== 182 kDa tankyrase-1-binding protein (LOC100625088) in Sus scrofa ==

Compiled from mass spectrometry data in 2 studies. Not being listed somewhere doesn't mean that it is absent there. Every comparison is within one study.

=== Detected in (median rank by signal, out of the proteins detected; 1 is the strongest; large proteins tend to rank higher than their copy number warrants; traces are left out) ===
- lung  no. 480 of 2400 (1 study)
- lung lower lobe  no. 660 of 3200 (1 study)
- lung upper lobe  no. 670 of 2900 (1 study)
- airway leukocytes  no. 1200 of 2400 (1 study)